RING finger protein 207 (Rnf207), Mus musculus

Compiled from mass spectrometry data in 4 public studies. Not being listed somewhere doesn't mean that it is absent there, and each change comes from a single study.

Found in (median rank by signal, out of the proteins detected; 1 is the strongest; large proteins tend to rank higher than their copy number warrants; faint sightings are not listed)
heart left ventricle | #2800 of 5100 (1 study)
heart | #3000 of 4900 (1 study)

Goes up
hearts of adult C57BL/6J mice | Alpk3 W1538X mutant (control AAV9) vs wild type | 1.6x (n=5)

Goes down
right ventricle of mice | Pkp2 conditional knockout vs control | 1.7x (n=5)